Title: Drosophila melanogaster sky (GTPase-activating protein skywalker)

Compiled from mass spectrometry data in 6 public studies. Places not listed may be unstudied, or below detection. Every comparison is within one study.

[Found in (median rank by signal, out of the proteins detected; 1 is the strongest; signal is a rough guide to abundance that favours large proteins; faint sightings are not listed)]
head | no. 1400 of 4600 (4 studies, 350 to 2200)
prepupa | no. 2900 of 6900 (1 study)
larva | no. 2700 of 5000 (1 study)

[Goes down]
P. entomophila infection (16 h) vs uninfected, in dissected guts of adult male Drosophila melanogaster: 1.7× (n=5)
P. entomophila infection (16 h) vs uninfected, in dissected guts of adult female Drosophila melanogaster: 1.6× (n=5)